== Mago nashi protein homologue, putative (PF3D7_0725200), Plasmodium falciparum ==

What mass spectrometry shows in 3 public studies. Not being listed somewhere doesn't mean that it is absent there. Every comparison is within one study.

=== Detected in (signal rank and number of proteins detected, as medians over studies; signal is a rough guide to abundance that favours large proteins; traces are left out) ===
* asexual blood stage (Plasmodium falciparum with Homo sapiens) — #1500 of 5900 (1 study)
* cultured cells — #1500 of 3800 (2 studies, 1400 to 1600)
* gametocytes — #1800 of 4300 (1 study)